**Protein canopy-1 (cnpy1) in Danio rerio**

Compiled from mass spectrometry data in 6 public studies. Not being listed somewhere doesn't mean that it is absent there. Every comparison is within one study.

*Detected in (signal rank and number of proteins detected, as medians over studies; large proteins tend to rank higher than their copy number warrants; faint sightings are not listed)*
• sperm | rank 640 of 4700 (1 study)
• liver | rank 1000 of 5200 (1 study)
• larval trunk | rank 2900 of 5700 (1 study)
• embryo | rank 3000 of 5700 (2 studies, 1300 to 4700)

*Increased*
• day 14 (stationary phase) vs day 8 (exponential phase) [zebrafish PAC2 embryonic cell line cultured cells]: 1.8× (n=4)